Title: Rtn4 (Reticulon) in Mesocricetus auratus

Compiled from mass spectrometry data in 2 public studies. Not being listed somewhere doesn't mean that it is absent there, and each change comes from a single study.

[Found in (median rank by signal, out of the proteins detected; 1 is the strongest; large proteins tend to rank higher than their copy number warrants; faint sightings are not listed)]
inferior colliculus; #250 of 5000 (1 study)
BHK-21 cells; #520 of 7000 (1 study)

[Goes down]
4 °C cold exposure vs 37 °C [hamster BHK-21 fibroblast cells]: 1.4-fold (n=4)